**Pleurotus ostreatus PLEOSDRAFT_1061613 – Cerato-platanin [A0A067PDR3]**

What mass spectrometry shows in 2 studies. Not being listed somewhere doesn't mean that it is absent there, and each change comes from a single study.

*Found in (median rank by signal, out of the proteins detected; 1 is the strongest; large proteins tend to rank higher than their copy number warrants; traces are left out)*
- cultured cells | no. 410 of 3500 (2 studies, 330 to 480)

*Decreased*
- Pleurotus ostreatus mycelium grown in submerged culture | xylose only vs glucose only as carbon source | 2.2× (n=2)
- Pleurotus ostreatus mycelium grown in submerged culture | 30% glucose/70% xylose vs glucose only as carbon source | 2.5× (n=2)